Component of motile flagella 5 (Tb927.2.4810) in Trypanosoma brucei

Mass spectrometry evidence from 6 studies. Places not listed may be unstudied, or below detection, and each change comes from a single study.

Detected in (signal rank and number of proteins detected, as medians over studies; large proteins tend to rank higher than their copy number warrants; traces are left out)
* bloodstream form | #830 of 3900 (1 study)
* cultured cells | #1200 of 3700 (4 studies, 940 to 2100)

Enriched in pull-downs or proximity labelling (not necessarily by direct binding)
* Y14-TurboID pull-down vs parental control [streptavidin pull-downs from soluble fraction of Trypanosoma brucei procyclic cells]: quantified only in Y14 (n=2)